PRPSAP2 – Pribosyltran_N domain-containing protein, Cavia porcellus [H0VI68]

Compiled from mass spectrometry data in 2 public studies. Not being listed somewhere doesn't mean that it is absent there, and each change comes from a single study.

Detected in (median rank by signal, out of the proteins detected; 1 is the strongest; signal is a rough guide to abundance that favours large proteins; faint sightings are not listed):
retina — no. 1300 of 6600 (1 study)
choroid — no. 1900 of 6700 (1 study)
sclera — no. 2100 of 6100 (1 study)

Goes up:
left ventricle free wall of guinea pig hearts; aortic constriction plus isoproterenol heart failure vs sham control: 1.4× (n=4)